Title: SCP-Like extracellular protein (scl-12) in Caenorhabditis elegans

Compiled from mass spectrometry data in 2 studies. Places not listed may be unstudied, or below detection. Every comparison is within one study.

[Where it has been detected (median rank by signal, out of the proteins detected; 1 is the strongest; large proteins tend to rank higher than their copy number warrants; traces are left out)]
  dauer larva — rank 80 of 3100 (1 study)

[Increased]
  whole adult C. elegans worms | daf-2(e1370) vs wild type, both at day 15 of adulthood | quantified only in daf-2 day 15 (n=4)

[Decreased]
  whole daf-2(e1370) mutant Caenorhabditis elegans larvae | L3 larvae (exiting dauer) vs dauer larvae | quantified only in dauer (n=3)